Title: Bacillus subtilis yneT Uncharacterized protein YneT [Q45065]

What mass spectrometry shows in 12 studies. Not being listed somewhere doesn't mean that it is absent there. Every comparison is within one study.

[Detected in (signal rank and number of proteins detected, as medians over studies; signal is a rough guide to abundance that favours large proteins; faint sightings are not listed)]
- spores and germinating cells: rank 140 of 1500 (1 study)
- cultured cells: rank 430 of 1600 (8 studies, middle half 320 to 640)
- pellicle biofilm: rank 640 of 2500 (1 study)
- spores: rank 630 of 1500 (2 studies, 610 to 650)

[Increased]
- 75 g/L surfactin (10 min) vs untreated [Bacillus subtilis strain 168 (KM0) cells grown in mineral salt medium]: 1.5× (n=3)
- 3% ethanol (60 min) vs untreated [Bacillus subtilis PY79 wild-type cells]: 4.2× (n=3)
- 3% ethanol (60 min) vs untreated, in stressosome deletion strain [Bacillus subtilis PY79 cells with clean deletion of rsbRA-rsbS and all other stressosome components]: 6.3× (n=3)
- 3% ethanol (60 min) vs untreated, in rsbRA/rsbS stop-codon strain [Bacillus subtilis PY79 cells with stop codons in rsbRA and rsbS and deletion of other stressosome components]: 7.8× (n=3)
- 30 min at 54 °C vs before heat shock, wild type [Bacillus subtilis cultures grown in LB medium at 37 °C]: quantified only in WT 30 min (n=3)
- transition phase vs late exponential phase, wild type [Bacillus subtilis 168 cells grown in LB]: 2.9× (n=4)
- transition phase vs late exponential phase, ymcA deletion [Bacillus subtilis 168 cells grown in LB]: 1.8× (n=4)
- transition phase vs late exponential phase, (p)ppGpp0 mutant [Bacillus subtilis 168 cells grown in LB]: 1.6× (n=4)
- 20 h vs 8 h of biofilm growth [pellicle biofilm of Bacillus subtilis NCIB 3610]: 1.8× (n=3)
- 32 h vs 8 h of biofilm growth [pellicle biofilm of Bacillus subtilis NCIB 3610]: 2.6× (n=3)